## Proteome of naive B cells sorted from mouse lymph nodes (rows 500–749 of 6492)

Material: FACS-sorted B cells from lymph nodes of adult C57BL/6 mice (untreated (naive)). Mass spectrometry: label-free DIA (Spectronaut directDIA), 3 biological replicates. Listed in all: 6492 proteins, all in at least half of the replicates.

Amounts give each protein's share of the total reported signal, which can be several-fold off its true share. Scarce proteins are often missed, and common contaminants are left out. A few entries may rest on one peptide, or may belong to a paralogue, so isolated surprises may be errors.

500. RuvB-like 1 (Ruvbl1); 0.028%
501. Nucleosome assembly protein 1-like 1 (Nap1l1); 0.028%
502. Interferon-induced very large GTPase 1 (Gvin1); 0.028%
503. Small nuclear ribonucleoprotein-associated protein B (Snrpb); 0.028%
504. Serine/threonine-protein kinase 10 (Stk10); 0.028%
505. Proteasome subunit alpha type-3 (Psma3); 0.028%
506. Alpha-adducin (Add1); 0.028%
507. Heterogeneous nuclear ribonucleoprotein Q (Syncrip); 0.028%
508. UMP-CMP kinase (Cmpk1); 0.028%
509. Calpain-1 catalytic subunit (Capn1); 0.028%
510. Eukaryotic translation initiation factor 3 subunit B (Eif3b); 0.028%
511. 14-3-3 protein gamma (Ywhag); 0.028%
512. Mitochondrial 2-oxoglutarate/malate carrier protein (Slc25a11); 0.028%
513. Serine--tRNA ligase, cytoplasmic (Sars1); 0.028%
514. Serine/threonine-protein kinase 4 (Stk4); 0.027%
515. ATP synthase peripheral stalk subunit b, mitochondrial (Atp5pb); 0.027%
516. Ubiquitin carboxyl-terminal hydrolase 7 (Usp7); 0.027%
517. DAZ-associated protein 1 (Dazap1); 0.027%
518. RNA-binding protein EWS (Ewsr1); 0.027%
519. Hypoxia up-regulated protein 1 (Hyou1); 0.027%
520. 5'-3' exoribonuclease 2 (Xrn2); 0.027%
521. Sister chromatid cohesion protein PDS5 homolog B (Pds5b); 0.027%
522. E3 SUMO-protein ligase RanBP2 (Ranbp2); 0.027%
523. Thioredoxin-dependent peroxide reductase, mitochondrial (Prdx3); 0.027%
524. Cytochrome c oxidase subunit 6C (Cox6c); 0.027%
525. Zinc finger protein Aiolos (Ikzf3); 0.027%
526. Proteasome subunit beta type-2 (Psmb2); 0.027%
527. Ribonucleoprotein PTB-binding 1 (Raver1); 0.027%
528. Cytokine-like nuclear factor N-PAC (Glyr1); 0.027%
529. cAMP-dependent protein kinase type I-alpha regulatory subunit (Prkar1a); 0.027%
530. CD180 antigen (Cd180); 0.027%
531. U1 small nuclear ribonucleoprotein A (Snrpa); 0.026%
532. 14-3-3 protein eta (Ywhah); 0.026%
533. Large ribosomal subunit protein eL33 (Rpl35a); 0.026%
534. Tyrosine-protein kinase Lyn (Lyn); 0.026%
535. Interleukin enhancer-binding factor 2 (Ilf2); 0.026%
536. Inositol 1,4,5-trisphosphate-gated calcium channel ITPR3 (Itpr3); 0.026%
537. Leucyl-cystinyl aminopeptidase (Lnpep); 0.026%
538. Sodium/potassium-transporting ATPase subunit alpha-1 (Atp1a1); 0.026%
539. BTB/POZ domain-containing protein KCTD12 (Kctd12); 0.026%
540. Proto-oncogene vav (Vav1); 0.026%
541. Thyroid hormone receptor-associated protein 3 (Thrap3); 0.026%
542. Microtubule-actin cross-linking factor 1, isoforms 1/2/3/4 (Macf1); 0.026%
543. Programmed cell death 6-interacting protein (Pdcd6ip); 0.026%
544. Spliceosome associated factor 3, U4/U6 recycling protein (Sart3); 0.026%
545. Tyrosine-protein kinase BTK (Btk); 0.026%
546. Coatomer subunit beta (Copb1); 0.026%
547. Coronin-1B (Coro1b); 0.026%
548. Cell cycle and apoptosis regulator protein 2 (Ccar2); 0.026%
549. Hsc70-interacting protein (St13); 0.025%
550. Coatomer subunit beta' (Copb2); 0.025%
551. Programmed cell death protein 4 (Pdcd4); 0.025%
552. Ras-related protein Rab-15 (Rab15); 0.025%
553. Copine-1 (Cpne1); 0.025%
554. Isocitrate dehydrogenase [NAD] subunit alpha, mitochondrial (Idh3a); 0.025%
555. Sister chromatid cohesion protein PDS5 homolog A (Pds5a); 0.025%
556. Electron transfer flavoprotein subunit beta (Etfb); 0.025%
557. Metastasis-associated protein MTA2 (Mta2); 0.025%
558. Small ribosomal subunit protein eS28 (Rps28); 0.025%
559. Glyoxalase domain-containing protein 4 (Glod4); 0.025%
560. Glia maturation factor gamma (Gmfg); 0.025%
561. CUGBP Elav-like family member 2 (Celf2); 0.025%
562. Tropomodulin-3 (Tmod3); 0.025%
563. Annexin A11 (Anxa11); 0.025%
564. 26S proteasome non-ATPase regulatory subunit 11 (Psmd11); 0.025%
565. Serine/arginine repetitive matrix protein 2 (Srrm2); 0.025%
566. Splicing factor 1 (Sf1); 0.025%
567. Translationally-controlled tumor protein (Tpt1); 0.025%
568. Small ribosomal subunit protein eS21 (Rps21); 0.025%
569. ATP synthase F(1) complex subunit gamma, mitochondrial (Atp5f1c); 0.025%
570. Gamma-adducin (Add3); 0.024%
571. Annexin A7 (Anxa7); 0.024%
572. B-cell antigen receptor complex-associated protein alpha chain (Cd79a); 0.024%
573. Scaffold attachment factor B1 (Safb); 0.024%
574. 26S proteasome non-ATPase regulatory subunit 1 (Psmd1); 0.024%
575. Ribose-phosphate pyrophosphokinase 1 (Prps1); 0.024%
576. SWI/SNF-related matrix-associated actin-dependent regulator of chromatin subfamily A member 4 (Smarca4); 0.024%
577. Nck-associated protein 1-like (Nckap1l); 0.024%
578. Arginine--tRNA ligase, cytoplasmic (Rars1); 0.024%
579. Small nuclear ribonucleoprotein E (Snrpe); 0.024%
580. Probable ATP-dependent RNA helicase DDX46 (Ddx46); 0.024%
581. DNA-directed RNA polymerase II subunit RPB2 (Polr2b); 0.024%
582. Bifunctional polynucleotide phosphatase/kinase (Pnkp); 0.024%
583. Phosphopentomutase (Pgm2); 0.024%
584. DNA topoisomerase 1 (Top1); 0.024%
585. Proteasome subunit beta type-10 (Psmb10); 0.023%
586. Hexokinase-1 (Hk1); 0.023%
587. Cytoplasmic FMR1-interacting protein 2 (Cyfip2); 0.023%
588. Tyrosine-protein kinase BAZ1B (Baz1b); 0.023%
589. Small ribosomal subunit protein eS26 (Rps26); 0.023%
590. Q80Rho GTPase activating protein 4 (Arhgap4); 0.023%
591. C-1-tetrahydrofolate synthase, cytoplasmic (Mthfd1); 0.023%
592. Mitogen-activated protein kinase 1 (Mapk1); 0.023%
593. Microtubule-associated protein RP/EB family member 1 (Mapre1); 0.023%
594. LIM domain-containing protein 2 (Limd2); 0.023%
595. Cytosolic non-specific dipeptidase (Cndp2); 0.023%
596. Ubiquitin-like domain-containing CTD phosphatase 1 (Ublcp1); 0.023%
597. H-2 class II histocompatibility antigen, E-B beta chain (H2-Eb1); 0.023%
598. Eukaryotic translation initiation factor 2 subunit 1 (Eif2s1); 0.023%
599. Pyruvate dehydrogenase E1 component subunit beta, mitochondrial (Pdhb); 0.023%
600. Large ribosomal subunit protein uL15 (Rpl27a); 0.023%
601. Protein phosphatase 3 catalytic subunit alpha (Ppp3ca); 0.023%
602. Eukaryotic translation initiation factor 3 subunit C (Eif3c); 0.023%
603. Ubiquitin-conjugating enzyme E2 variant 1 (Ube2v1); 0.023%
604. Antiviral innate immune response receptor RIG-I (Rigi); 0.023%
605. Serine/threonine-protein kinase 24 (Stk24); 0.023%
606. Small ribosomal subunit protein eS10 (Rps10); 0.023%
607. U2 small nuclear ribonucleoprotein A' (Snrpa1); 0.023%
608. Putative RNA-binding protein Luc7-like 2 (Luc7l2); 0.023%
609. Mitochondrial import receptor subunit TOM34 (Tomm34); 0.023%
610. Aspartate aminotransferase, cytoplasmic (Got1); 0.022%
611. Rho GTPase-activating protein 17 (Arhgap17); 0.022%
612. Peptidyl-prolyl cis-trans isomerase FKBP4 (Fkbp4); 0.022%
613. Coatomer subunit delta (Arcn1); 0.022%
614. CCA tRNA nucleotidyltransferase 1, mitochondrial (Trnt1); 0.022%
615. Cleavage and polyadenylation specificity factor subunit 6 (Cpsf6); 0.022%
616. Proteasome subunit alpha type-5 (Psma5); 0.022%
617. Splicing factor 3A subunit 3 (Sf3a3); 0.022%
618. 26S proteasome regulatory subunit 7 (Psmc2); 0.022%
619. Ena/VASP-like protein (Evl); 0.022%
620. Phosphatidylinositol transfer protein alpha isoform (Pitpna); 0.022%
621. Serine/threonine-protein kinase VRK1 (Vrk1); 0.022%
622. Septin-7 (Septin7); 0.022%
623. Splicing factor U2AF 26 kDa subunit (U2af1l4); 0.022%
624. RNA-binding protein 3 (Rbm3); 0.022%
625. Translin (Tsn); 0.022%
626. 6-phosphogluconolactonase (Pgls); 0.022%
627. 26S proteasome regulatory subunit 6A (Psmc3); 0.022%
628. U1 small nuclear ribonucleoprotein 70 kDa (Snrnp70); 0.022%
629. G3DnaJ heat shock protein family (Hsp40) member C13 (Dnajc13); 0.022%
630. Vacuolar protein sorting-associated protein 35 (Vps35); 0.022%
631. Large ribosomal subunit protein eL21 (Rpl21); 0.022%
632. Actin-like protein 6A (Actl6a); 0.022%
633. Signal transducer and activator of transcription 3 (Stat3); 0.022%
634. Nucleoside diphosphate kinase A (Nme1); 0.021%
635. Dolichyl-diphosphooligosaccharide--protein glycosyltransferase 48 kDa subunit (Ddost); 0.021%
636. Pre-mRNA-processing factor 6 (Prpf6); 0.021%
637. Proteasome subunit beta type-4 (Psmb4); 0.021%
638. Poly(U)-binding-splicing factor PUF60 (Puf60); 0.021%
639. Phenylalanine--tRNA ligase beta subunit (Farsb); 0.021%
640. Trifunctional purine biosynthetic protein adenosine-3 (Gart); 0.021%
641. WD40 repeat-containing protein SMU1 (Smu1); 0.021%
642. Probable ATP-dependent RNA helicase DDX6 (Ddx6); 0.021%
643. Q8TAF15 RNA polymerase II, TATA box binding protein (TBP)-associated factor (Taf15); 0.021%
644. Y-box-binding protein 1 (Ybx1); 0.021%
645. Tryptophan--tRNA ligase, cytoplasmic (Wars1); 0.021%
646. Cell division cycle 5-like protein (Cdc5l); 0.021%
647. Cap-specific mRNA (nucleoside-2'-O-)-methyltransferase 1 (Cmtr1); 0.021%
648. Protein arginine N-methyltransferase 1 (Prmt1); 0.021%
649. Regulation of nuclear pre-mRNA domain-containing protein 1B (Rprd1b); 0.021%
650. 26S proteasome regulatory subunit 10B (Psmc6); 0.021%
651. Enoyl-CoA delta isomerase 1, mitochondrial (Eci1); 0.021%
652. Signal-induced proliferation-associated protein 1 (Sipa1); 0.021%
653. Importin-5 (Ipo5); 0.021%
654. Transcription elongation regulator 1 (Tcerg1); 0.021%
655. Cytochrome c oxidase subunit 6B1 (Cox6b1); 0.021%
656. Serine/threonine-protein phosphatase 2A catalytic subunit beta isoform (Ppp2cb); 0.021%
657. Cleavage and polyadenylation specificity factor subunit 5 (Nudt21); 0.021%
658. Bridging integrator 2 (Bin2); 0.021%
659. Serine hydroxymethyltransferase, mitochondrial (Shmt2); 0.021%
660. Dihydrolipoyllysine-residue acetyltransferase component of pyruvate dehydrogenase complex, mitochondrial (Dlat); 0.021%
661. Heterogeneous nuclear ribonucleoprotein H2 (Hnrnph2); 0.021%
662. Eukaryotic translation initiation factor 3 subunit E (Eif3e); 0.021%
663. Acidic leucine-rich nuclear phosphoprotein 32 family member E (Anp32e); 0.02%
664. CCR4-NOT transcription complex subunit 1 (Cnot1); 0.02%
665. Dedicator of cytokinesis protein 11 (Dock11); 0.02%
666. DnaJ homolog subfamily C member 8 (Dnajc8); 0.02%
667. RNA-binding protein 25 (Rbm25); 0.02%
668. Cell division cycle and apoptosis regulator protein 1 (Ccar1); 0.02%
669. Ubiquitin-conjugating enzyme E2 L3 (Ube2l3); 0.02%
670. Protein kinase C delta type (Prkcd); 0.02%
671. Catalase (Cat); 0.02%
672. DNA polymerase delta catalytic subunit (Pold1); 0.02%
673. Acyl-coenzyme A thioesterase 2, mitochondrial (Acot2); 0.02%
674. Glucose-6-phosphate 1-dehydrogenase X (G6pdx); 0.02%
675. Eukaryotic translation initiation factor 2 subunit 3, Y-linked (Eif2s3y); 0.02%
676. Isovaleryl-CoA dehydrogenase, mitochondrial (Ivd); 0.02%
677. Cytochrome c1, heme protein, mitochondrial (Cyc1); 0.02%
678. Dedicator of cytokinesis protein 10 (Dock10); 0.02%
679. Nascent polypeptide-associated complex subunit alpha, muscle-specific form (Naca); 0.02%
680. Rho-related GTP-binding protein RhoG (Rhog); 0.02%
681. Threonine--tRNA ligase 1, cytoplasmic (Tars1); 0.02%
682. 26S proteasome non-ATPase regulatory subunit 5 (Psmd5); 0.02%
683. Ras-related protein Rab-21 (Rab21); 0.02%
684. Torsin-1A-interacting protein 1 (Tor1aip1); 0.02%
685. AP-2 complex subunit alpha-1 (Ap2a1); 0.02%
686. Hypoxanthine-guanine phosphoribosyltransferase (Hprt1); 0.02%
687. Proteasome subunit beta type-3 (Psmb3); 0.02%
688. PC4 and SFRS1-interacting protein (Psip1); 0.02%
689. Ubiquitin carboxyl-terminal hydrolase 39 (Usp39); 0.02%
690. Large ribosomal subunit protein uL29 (Rpl35); 0.02%
691. Multifunctional protein CAD (Cad); 0.02%
692. Ribose-5-phosphate isomerase (Rpia); 0.02%
693. Aspartyl aminopeptidase (Dnpep); 0.02%
694. Phosphoenolpyruvate carboxykinase [GTP], mitochondrial (Pck2); 0.02%
695. ATP-dependent 6-phosphofructokinase, liver type (Pfkl); 0.019%
696. Stalled ribosome sensor GCN1 (Gcn1); 0.019%
697. Cytokine receptor-like factor 3 (Crlf3); 0.019%
698. Fc receptor-like A (Fcrla); 0.019%
699. Arf-GAP with Rho-GAP domain, ANK repeat and PH domain-containing protein 1 (Arap1); 0.019%
700. Peroxiredoxin-4 (Prdx4); 0.019%
701. Glia maturation factor beta (Gmfb); 0.019%
702. [F-actin]-monooxygenase MICAL1 (Mical1); 0.019%
703. Ubiquitin-conjugating enzyme E2 D3 (Ube2d3); 0.019%
704. ATP synthase F(0) complex subunit f, mitochondrial (Atp5mf); 0.019%
705. N-acetylneuraminate-9-phosphate synthase (Nans); 0.019%
706. Proliferating cell nuclear antigen (Pcna); 0.019%
707. A2Phospholipid-transporting ATPase (Atp8b4); 0.019%
708. Chromobox protein homolog 1 (Cbx1); 0.019%
709. Ornithine aminotransferase, mitochondrial (Oat); 0.019%
710. 26S proteasome regulatory subunit 4 (Psmc1); 0.019%
711. Eukaryotic translation initiation factor 3 subunit L (Eif3l); 0.019%
712. Stromal membrane-associated protein 2 (Smap2); 0.019%
713. Phospholipase A-2-activating protein (Plaa); 0.019%
714. Na(+)/H(+) exchange regulatory cofactor NHE-RF1 (Nherf1); 0.019%
715. Ras GTPase-activating protein 3 (Rasa3); 0.019%
716. 26S proteasome regulatory subunit 8 (Psmc5); 0.019%
717. Septin-11 (Septin11); 0.019%
718. AP-1 complex subunit mu-1 (Ap1m1); 0.019%
719. Platelet-activating factor acetylhydrolase IB subunit beta (Pafah1b1); 0.019%
720. Mitogen-activated protein kinase kinase kinase kinase 1 (Map4k1); 0.019%
721. Huntingtin-interacting protein 1-related protein (Hip1r); 0.019%
722. Phenylalanine--tRNA ligase alpha subunit (Farsa); 0.019%
723. SWI/SNF complex subunit SMARCC2 (Smarcc2); 0.019%
724. Beta-2-microglobulin (B2m); 0.019%
725. Protein mago nashi homolog (Magoh); 0.019%
726. Protein transport protein Sec31A (Sec31a); 0.019%
727. Flap endonuclease 1 (Fen1); 0.019%
728. Succinate--CoA ligase [ADP/GDP-forming] subunit alpha, mitochondrial (Suclg1); 0.019%
729. Mitochondrial carrier homolog 2 (Mtch2); 0.018%
730. Phosphoinositide 3-kinase adapter protein 1 (Pik3ap1); 0.018%
731. Sortilin-related receptor (Sorl1); 0.018%
732. NADH-cytochrome b5 reductase 3 (Cyb5r3); 0.018%
733. Large ribosomal subunit protein eL15 (Rpl15); 0.018%
734. Succinate--CoA ligase [ADP-forming] subunit beta, mitochondrial (Sucla2); 0.018%
735. EH domain-containing protein 1 (Ehd1); 0.018%
736. Proto-oncogene c-Rel (Rel); 0.018%
737. DNA fragmentation factor subunit alpha (Dffa); 0.018%
738. Succinate--CoA ligase [GDP-forming] subunit beta, mitochondrial (Suclg2); 0.018%
739. Eukaryotic translation initiation factor 4 gamma 1 (Eif4g1); 0.018%
740. Large ribosomal subunit protein eL36 (Rpl36); 0.018%
741. Unconventional myosin-XVIIIa (Myo18a); 0.018%
742. High mobility group protein HMG-I/HMG-Y (Hmga1); 0.018%
743. Ubiquitin-like modifier-activating enzyme 6 (Uba6); 0.018%
744. Unconventional myosin-Ie (Myo1e); 0.018%
745. DnaJ homolog subfamily A member 2 (Dnaja2); 0.018%
746. Symplekin (Sympk); 0.018%
747. Serine/threonine-protein phosphatase 2A activator (Ptpa); 0.018%
748. Signal peptidase complex subunit 2 (Spcs2); 0.018%
749. Elongation factor 1-beta (Eef1b); 0.018%